Dolichyl-diphosphooligosaccharide--protein glycosyltransferase subunit 1 (RPN1), Oryctolagus cuniculus [G1T0L9]

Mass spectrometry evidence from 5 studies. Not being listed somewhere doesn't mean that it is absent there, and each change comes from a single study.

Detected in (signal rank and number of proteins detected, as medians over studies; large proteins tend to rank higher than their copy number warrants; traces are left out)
- liver — #120 of 800 (3 studies, 120 to 380)
- heart left ventricle — #410 of 4300 (1 study)
- liver (Oryctolagus cuniculus with Rabbit haemorrhagic disease virus) — #440 of 1200 (1 study)

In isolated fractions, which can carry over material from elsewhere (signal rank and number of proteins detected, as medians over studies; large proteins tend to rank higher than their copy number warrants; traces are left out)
- sperm, membranes — #130 of 680 (1 study)